LOC100192966, NAD(P)-binding Rossmann-fold superfamily protein in Zea mays [B4FDB1]

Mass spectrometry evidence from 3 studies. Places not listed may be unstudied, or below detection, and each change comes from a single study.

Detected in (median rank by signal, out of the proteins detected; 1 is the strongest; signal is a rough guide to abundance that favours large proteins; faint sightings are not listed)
• root [rank 1500 of 3700 (2 studies, 1200 to 1700)]
• leaf [rank 1000 of 1500 (1 study)]

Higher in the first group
• leaves of popcorn maize seedlings of the osmotic-sensitive inbred line 1877-3 | PEG osmotic stress vs control in sensitive line | 2.2x (n=3)